Title: Pseudomonas aeruginosa PA3730 – DUF1449 family protein

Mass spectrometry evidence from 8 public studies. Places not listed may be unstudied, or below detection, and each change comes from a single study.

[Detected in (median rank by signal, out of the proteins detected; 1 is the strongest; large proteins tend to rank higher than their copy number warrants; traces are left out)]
- cultured cells (Pseudomonas aeruginosa with Pseudomonas phage WCHPA-P1) [rank 930 of 3400 (1 study)]
- cultured cells [rank 1500 of 3800 (5 studies, 810 to 2200)]
- cultured cells (Pseudomonas aeruginosa with Pseudomonas phage phiKZ) [rank 1400 of 3000 (2 studies, 1100 to 1700)]

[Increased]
- Pseudomonas aeruginosa clinical isolate LESB58 grown in cation-adjusted Mueller-Hinton broth; carbenicillin (4 h) vs untreated 4 h control: 7.7-fold (n=4)
- Pseudomonas aeruginosa clinical isolate LESlike1 grown in cation-adjusted Mueller-Hinton broth; carbenicillin (4 h) vs untreated 4 h control: 6.9-fold (n=4)

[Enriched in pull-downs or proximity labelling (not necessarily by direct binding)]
- streptavidin enrichments of D3 probe-labelled proteins from Pseudomonas aeruginosa PAO1 cells; 100 µM D3 probe enrichment vs DMSO: 2.1-fold (n=4)